== VIT_11s0016g02200, Beta-galactosidase in Vitis vinifera ==

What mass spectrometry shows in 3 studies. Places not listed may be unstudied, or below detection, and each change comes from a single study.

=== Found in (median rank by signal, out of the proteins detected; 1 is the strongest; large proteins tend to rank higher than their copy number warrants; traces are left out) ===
- leaf petiole [no. 1000 of 3900 (1 study)]
- berry skin (Vitis vinifera with Vitis berlandieri with Vitis riparia) [no. 560 of 1000 (1 study)]
- leaf petiole (Vitis vinifera with Grapevine red blotch virus) [no. 1600 of 4000 (1 study)]
- leaf (Vitis vinifera with Grapevine red blotch virus) [no. 1900 of 3000 (1 study)]

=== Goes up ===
- veraison vs pre-veraison [berry mesocarp of Niagara Rosada grapevine]: quantified only in Veraison (n=3)
- post-veraison vs pre-veraison [berry mesocarp of Niagara Rosada grapevine]: quantified only in Post-veraison (n=3)